**MIX23 Isoform of A0A9L0S5N7, Mitochondrial matrix import factor 23, Equus caballus**

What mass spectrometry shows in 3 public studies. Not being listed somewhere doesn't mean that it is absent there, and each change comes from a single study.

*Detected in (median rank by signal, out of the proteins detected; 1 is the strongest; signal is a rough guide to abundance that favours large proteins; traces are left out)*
left ventricle — rank 440 of 2700 (1 study)
right atrium — rank 520 of 3000 (1 study)
left atrium — rank 580 of 2800 (2 studies, 560 to 600)
myofibroblasts — rank 1900 of 3200 (1 study)